# Chaetomium thermophilum CTHT_0042100 – Putative heat shock protein [G0SAF6]

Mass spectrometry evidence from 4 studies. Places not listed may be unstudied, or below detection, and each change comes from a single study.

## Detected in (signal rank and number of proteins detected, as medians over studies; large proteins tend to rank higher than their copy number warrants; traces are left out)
* cultured cells	no. 220 of 5000 (1 study)
* mycelium	no. 400 of 3700 (1 study)

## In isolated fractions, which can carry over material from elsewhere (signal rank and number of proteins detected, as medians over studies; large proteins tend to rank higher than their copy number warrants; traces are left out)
* cultured cells, high-molecular-weight SEC fractions	no. 23 of 3000 (1 study)

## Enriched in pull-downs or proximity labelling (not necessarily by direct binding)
* SND3-TwinStrep/CCDC47-FLAG pull-down vs wild-type control pull-down [anti-FLAG pull-downs from Chaetomium thermophilum membranes]: 2.5-fold (n=4)